== Putative oxidoreductase, FAD-binding (PA14_04140), Pseudomonas aeruginosa ==

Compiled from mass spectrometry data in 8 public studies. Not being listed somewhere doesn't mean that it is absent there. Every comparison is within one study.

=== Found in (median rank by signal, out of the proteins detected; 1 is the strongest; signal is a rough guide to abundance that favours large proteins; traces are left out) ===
cultured cells: rank 530 of 2500 (8 studies, middle half 330 to 590)
pellicle biofilm: rank 710 of 1800 (1 study)

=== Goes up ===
Pseudomonas aeruginosa UCBPP-PA14 cells in MOPS minimal medium | nutrient-replete growth vs 48 h nitrogen starvation | 2.2× (n=4)